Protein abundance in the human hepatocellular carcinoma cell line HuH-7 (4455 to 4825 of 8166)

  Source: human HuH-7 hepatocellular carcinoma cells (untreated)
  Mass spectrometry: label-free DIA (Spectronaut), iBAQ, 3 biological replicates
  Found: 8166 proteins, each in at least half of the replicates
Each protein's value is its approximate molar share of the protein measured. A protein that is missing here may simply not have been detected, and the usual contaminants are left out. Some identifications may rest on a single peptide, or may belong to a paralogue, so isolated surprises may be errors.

4455. RIPK1 — 6.7 ppm
4456. PRKD1 — 6.6 ppm
4457. ACOX3 — 6.6 ppm
4458. MFN1 — 6.6 ppm
4459. MTARC1 — 6.6 ppm
4460. SLC38A3 — 6.6 ppm
4461. DHRS7B — 6.6 ppm
4462. MTR — 6.6 ppm
4463. WDR6 — 6.6 ppm
4464. NEK9 — 6.6 ppm
4465. RELL1 — 6.6 ppm
4466. ARL6IP6 — 6.6 ppm
4467. TBCD — 6.6 ppm
4468. DCAF8 — 6.6 ppm
4469. USP4 — 6.6 ppm
4470. POGZ — 6.6 ppm
4471. GCAT — 6.6 ppm
4472. UACA — 6.6 ppm
4473. SDHAF2 — 6.6 ppm
4474. DNTTIP1 — 6.6 ppm
4475. MRPL51 — 6.6 ppm
4476. UBE2E1 — 6.6 ppm
4477. TAF7 — 6.6 ppm
4478. TJAP1 — 6.6 ppm
4479. LIN28A — 6.6 ppm
4480. MAPK8 — 6.6 ppm
4481. ZC3H7B — 6.6 ppm
4482. BORCS7 — 6.5 ppm
4483. TRIP11 — 6.5 ppm
4484. ZNF24 — 6.5 ppm
4485. FZD5 — 6.5 ppm
4486. DNAH8 — 6.5 ppm
4487. GAP43 — 6.5 ppm
4488. SLC7A8 — 6.5 ppm
4489. TRADD — 6.5 ppm
4490. COG6 — 6.5 ppm
4491. COX11 — 6.5 ppm
4492. BABAM1 — 6.5 ppm
4493. ARHGEF7 — 6.5 ppm
4494. PLCB1 — 6.5 ppm
4495. NKAP — 6.5 ppm
4496. PBX2 — 6.5 ppm
4497. LIMD1 — 6.5 ppm
4498. WIPI1 — 6.4 ppm
4499. C17orf75 — 6.4 ppm
4500. GOLGA1 — 6.4 ppm
4501. WASHC5 — 6.4 ppm
4502. CDKN2AIP — 6.4 ppm
4503. COPRS — 6.4 ppm
4504. AMPH — 6.4 ppm
4505. TRAPPC6B — 6.4 ppm
4506. SFXN2 — 6.4 ppm
4507. OXCT1 — 6.4 ppm
4508. PPP1R18 — 6.4 ppm
4509. FBXO9 — 6.4 ppm
4510. KNOP1 — 6.4 ppm
4511. PHKA2 — 6.4 ppm
4512. TRMT11 — 6.4 ppm
4513. MTA1 — 6.4 ppm
4514. FDX1 — 6.4 ppm
4515. CORO1A — 6.4 ppm
4516. SLC7A6OS — 6.4 ppm
4517. HOMER3 — 6.4 ppm
4518. GLMN — 6.4 ppm
4519. RRP36 — 6.4 ppm
4520. AKAP13 — 6.4 ppm
4521. ATF1 — 6.4 ppm
4522. TADA3 — 6.4 ppm
4523. C1orf122 — 6.4 ppm
4524. RPS6KA5 — 6.3 ppm
4525. CDKAL1 — 6.3 ppm
4526. SUMO3 — 6.3 ppm
4527. AGO2 — 6.3 ppm
4528. VWA8 — 6.3 ppm
4529. ZFYVE16 — 6.3 ppm
4530. TTC27 — 6.3 ppm
4531. AKR7A3 — 6.3 ppm
4532. WDR75 — 6.3 ppm
4533. LRSAM1 — 6.3 ppm
4534. SESTD1 — 6.3 ppm
4535. EPHB4 — 6.3 ppm
4536. TRMU — 6.3 ppm
4537. CEACAM1 — 6.3 ppm
4538. CASTOR2 — 6.3 ppm
4539. CNOT10 — 6.3 ppm
4540. BCL10 — 6.3 ppm
4541. CCDC85C — 6.3 ppm
4542. NEMP1 — 6.3 ppm
4543. ATG7 — 6.3 ppm
4544. INTS3 — 6.3 ppm
4545. NKTR — 6.3 ppm
4546. PHLDA2 — 6.2 ppm
4547. RABGEF1 — 6.2 ppm
4548. VPS37A — 6.2 ppm
4549. FGFR3 — 6.2 ppm
4550. CHAC2 — 6.2 ppm
4551. MBNL3 — 6.2 ppm
4552. CLEC3B — 6.2 ppm
4553. COMMD4 — 6.2 ppm
4554. RPTOR — 6.2 ppm
4555. ANXA13 — 6.2 ppm
4556. CBL — 6.2 ppm
4557. PCID2 — 6.2 ppm
4558. COG5 — 6.2 ppm
4559. LIPA — 6.2 ppm
4560. RETSAT — 6.2 ppm
4561. PPFIBP2 — 6.2 ppm
4562. RHOT1 — 6.2 ppm
4563. MT-ND3 — 6.2 ppm
4564. VHL — 6.2 ppm
4565. FBXO4 — 6.2 ppm
4566. PRRC2B — 6.2 ppm
4567. CLN6 — 6.2 ppm
4568. LNPEP — 6.2 ppm
4569. PYGO2 — 6.1 ppm
4570. AP4S1 — 6.1 ppm
4571. TBP — 6.1 ppm
4572. TCEAL4 — 6.1 ppm
4573. BLTP3B — 6.1 ppm
4574. RAB12 — 6.1 ppm
4575. OSCP1 — 6.1 ppm
4576. PITPNM1 — 6.1 ppm
4577. RNF149 — 6.1 ppm
4578. MAP3K7 — 6.1 ppm
4579. ARHGEF18 — 6.1 ppm
4580. GOLM2 — 6.1 ppm
4581. HNF1B — 6.1 ppm
4582. PANK3 — 6.1 ppm
4583. MCAT — 6.1 ppm
4584. USP36 — 6.1 ppm
4585. CASP9 — 6.1 ppm
4586. CDCA5 — 6.1 ppm
4587. PLPP3 — 6.1 ppm
4588. CARNMT1 — 6.1 ppm
4589. ANO6 — 6.1 ppm
4590. RPS6KA1 — 6.1 ppm
4591. KIF1B — 6 ppm
4592. FCF1 — 6 ppm
4593. LRCH3 — 6 ppm
4594. WDR44 — 6 ppm
4595. CREB3L2 — 6 ppm
4596. CHPT1 — 6 ppm
4597. DNAJA4 — 6 ppm
4598. HSBP1 — 6 ppm
4599. CHID1 — 6 ppm
4600. HPGD — 6 ppm
4601. CTTNBP2NL — 6 ppm
4602. TEAD1 — 6 ppm
4603. ANKLE2 — 6 ppm
4604. PTPRK — 6 ppm
4605. TIMM8B — 6 ppm
4606. NCALD — 6 ppm
4607. GAN — 6 ppm
4608. AKR1D1 — 6 ppm
4609. PNPLA4 — 6 ppm
4610. NIPBL — 6 ppm
4611. TGFB1 — 6 ppm
4612. DPH2 — 6 ppm
4613. MIER1 — 6 ppm
4614. SHCBP1 — 6 ppm
4615. NT5DC3 — 5.9 ppm
4616. DNM1 — 5.9 ppm
4617. NID1 — 5.9 ppm
4618. POLR3D — 5.9 ppm
4619. CD320 — 5.9 ppm
4620. RAPH1 — 5.9 ppm
4621. SP3 — 5.9 ppm
4622. AVEN — 5.9 ppm
4623. SIRT5 — 5.9 ppm
4624. MBLAC2 — 5.9 ppm
4625. CTH — 5.9 ppm
4626. DMAC1 — 5.9 ppm
4627. RBM23 — 5.9 ppm
4628. GUSB — 5.9 ppm
4629. PIGU — 5.9 ppm
4630. RAB11FIP5 — 5.9 ppm
4631. MED24 — 5.9 ppm
4632. SPPL2A — 5.9 ppm
4633. SP1 — 5.9 ppm
4634. DTL — 5.9 ppm
4635. FERMT1 — 5.9 ppm
4636. ZNRF2 — 5.9 ppm
4637. TIMP3 — 5.9 ppm
4638. WASHC4 — 5.9 ppm
4639. RSRC1 — 5.9 ppm
4640. ARHGAP12 — 5.9 ppm
4641. NHSL3 — 5.9 ppm
4642. XIAP — 5.9 ppm
4643. MRPS12 — 5.9 ppm
4644. PRUNE1 — 5.9 ppm
4645. RSF1 — 5.8 ppm
4646. CDK17 — 5.8 ppm
4647. TSEN15 — 5.8 ppm
4648. ABAT — 5.8 ppm
4649. FAM241B — 5.8 ppm
4650. C4orf36 — 5.8 ppm
4651. USP48 — 5.8 ppm
4652. UBE2D3 — 5.8 ppm
4653. RMI2 — 5.8 ppm
4654. UBIAD1 — 5.8 ppm
4655. SUOX — 5.8 ppm
4656. TRAFD1 — 5.8 ppm
4657. NUP42 — 5.8 ppm
4658. MRTFB — 5.8 ppm
4659. EIF1B — 5.8 ppm
4660. KIAA1191 — 5.8 ppm
4661. TTK — 5.8 ppm
4662. TMPPE — 5.8 ppm
4663. FAM53C — 5.8 ppm
4664. SH3BP4 — 5.8 ppm
4665. TIMM21 — 5.8 ppm
4666. WRAP53 — 5.8 ppm
4667. MED30 — 5.8 ppm
4668. RFX1 — 5.8 ppm
4669. TRIM32 — 5.8 ppm
4670. LAMA5 — 5.8 ppm
4671. DNAAF5 — 5.8 ppm
4672. THNSL1 — 5.8 ppm
4673. GOLM1 — 5.8 ppm
4674. DIAPH3 — 5.8 ppm
4675. TMEM87A — 5.8 ppm
4676. CNOT4 — 5.8 ppm
4677. MRPL32 — 5.8 ppm
4678. SCPEP1 — 5.8 ppm
4679. CFAP298 — 5.7 ppm
4680. POLR1B — 5.7 ppm
4681. SAPCD2 — 5.7 ppm
4682. CRYBG1 — 5.7 ppm
4683. IVNS1ABP — 5.7 ppm
4684. ZNF346 — 5.7 ppm
4685. FIBP — 5.7 ppm
4686. HAUS6 — 5.7 ppm
4687. CLN5 — 5.7 ppm
4688. WASF3 — 5.7 ppm
4689. NSRP1 — 5.7 ppm
4690. MCC — 5.7 ppm
4691. SMG8 — 5.7 ppm
4692. TRABD — 5.7 ppm
4693. CCNB2 — 5.7 ppm
4694. GLCCI1 — 5.7 ppm
4695. TTL — 5.7 ppm
4696. HMMR — 5.7 ppm
4697. GTPBP8 — 5.7 ppm
4698. CDKN2B — 5.7 ppm
4699. ITSN1 — 5.7 ppm
4700. WDR73 — 5.7 ppm
4701. CCNA2 — 5.7 ppm
4702. TSKU — 5.7 ppm
4703. CDS2 — 5.7 ppm
4704. EPHA5 — 5.7 ppm
4705. CCNDBP1 — 5.7 ppm
4706. ITFG1 — 5.7 ppm
4707. AP1S3 — 5.7 ppm
4708. NUDT19 — 5.7 ppm
4709. CEACAM7 — 5.7 ppm
4710. RIOK2 — 5.7 ppm
4711. KIF20A — 5.7 ppm
4712. XPC — 5.7 ppm
4713. MAP7D2 — 5.6 ppm
4714. GTF2H3 — 5.6 ppm
4715. TSPAN6 — 5.6 ppm
4716. ADA — 5.6 ppm
4717. CDK16 — 5.6 ppm
4718. NUP188 — 5.6 ppm
4719. EFL1 — 5.6 ppm
4720. GLYCTK — 5.6 ppm
4721. ZMAT2 — 5.6 ppm
4722. SPARC — 5.6 ppm
4723. MARS2 — 5.6 ppm
4724. SAAL1 — 5.6 ppm
4725. EIF4EBP1 — 5.6 ppm
4726. ANAPC16 — 5.6 ppm
4727. NBAS — 5.6 ppm
4728. MOCOS — 5.6 ppm
4729. PEX19 — 5.6 ppm
4730. PRR5 — 5.6 ppm
4731. TMEM9 — 5.6 ppm
4732. MCRIP2 — 5.5 ppm
4733. FTSJ1 — 5.5 ppm
4734. MED18 — 5.5 ppm
4735. ARAF — 5.5 ppm
4736. PIMREG — 5.5 ppm
4737. SDAD1 — 5.5 ppm
4738. TAF6 — 5.5 ppm
4739. FBXL18 — 5.5 ppm
4740. TBC1D22A — 5.5 ppm
4741. MAN2C1 — 5.5 ppm
4742. OTUD5 — 5.5 ppm
4743. BICC1 — 5.5 ppm
4744. MOCS3 — 5.5 ppm
4745. METTL13 — 5.5 ppm
4746. SYNJ1 — 5.5 ppm
4747. CYTH2 — 5.5 ppm
4748. UVRAG — 5.5 ppm
4749. RAB31 — 5.5 ppm
4750. SUDS3 — 5.5 ppm
4751. PARD3 — 5.5 ppm
4752. CWF19L2 — 5.5 ppm
4753. C1QTNF3 — 5.5 ppm
4754. DCAF6 — 5.5 ppm
4755. TSSK4 — 5.5 ppm
4756. INPPL1 — 5.5 ppm
4757. CDKN2AIPNL — 5.5 ppm
4758. VPS11 — 5.5 ppm
4759. GPN3 — 5.5 ppm
4760. TBC1D20 — 5.4 ppm
4761. HUS1 — 5.4 ppm
4762. TTI2 — 5.4 ppm
4763. EIF5A2 — 5.4 ppm
4764. IFT81 — 5.4 ppm
4765. SNX33 — 5.4 ppm
4766. ERCC3 — 5.4 ppm
4767. GXYLT1 — 5.4 ppm
4768. TRAPPC11 — 5.4 ppm
4769. KANSL3 — 5.4 ppm
4770. ANKMY2 — 5.4 ppm
4771. UQCC1 — 5.4 ppm
4772. C5orf22 — 5.4 ppm
4773. PEX3 — 5.4 ppm
4774. RABEP2 — 5.4 ppm
4775. FUCA1 — 5.4 ppm
4776. UBE2F — 5.4 ppm
4777. CCDC137 — 5.4 ppm
4778. NDE1 — 5.4 ppm
4779. DPP7 — 5.4 ppm
4780. STXBP6 — 5.4 ppm
4781. VMA22 — 5.3 ppm
4782. MAEA — 5.3 ppm
4783. TBC1D4 — 5.3 ppm
4784. ZNF830 — 5.3 ppm
4785. MVB12B — 5.3 ppm
4786. PHLDB1 — 5.3 ppm
4787. GSTA4 — 5.3 ppm
4788. RAB4B — 5.3 ppm
4789. TASOR — 5.3 ppm
4790. OTUD7B — 5.3 ppm
4791. CNNM3 — 5.3 ppm
4792. BAZ2A — 5.3 ppm
4793. IFI35 — 5.3 ppm
4794. ACD — 5.3 ppm
4795. RBMX2 — 5.3 ppm
4796. CXXC5 — 5.3 ppm
4797. TENT4B — 5.3 ppm
4798. MYLK — 5.3 ppm
4799. VPS13A — 5.3 ppm
4800. PGGT1B — 5.3 ppm
4801. PIK3R4 — 5.3 ppm
4802. RPAP1 — 5.3 ppm
4803. GPALPP1 — 5.3 ppm
4804. UTP25 — 5.3 ppm
4805. CASC3 — 5.3 ppm
4806. ZDHHC3 — 5.3 ppm
4807. WDR11 — 5.3 ppm
4808. DGCR8 — 5.3 ppm
4809. FAIM — 5.3 ppm
4810. BCAP29 — 5.3 ppm
4811. ZMYND8 — 5.2 ppm
4812. STARD3NL — 5.2 ppm
4813. LINC02877 — 5.2 ppm
4814. CD59 — 5.2 ppm
4815. MND1 — 5.2 ppm
4816. SYNPO — 5.2 ppm
4817. RUFY3 — 5.2 ppm
4818. CTDP1 — 5.2 ppm
4819. ERBB2 — 5.2 ppm
4820. CTDSPL2 — 5.2 ppm
4821. NSMCE2 — 5.2 ppm
4822. TAOK1 — 5.2 ppm
4823. NOL4L — 5.2 ppm
4824. TANC1 — 5.2 ppm
4825. LRRC8A — 5.2 ppm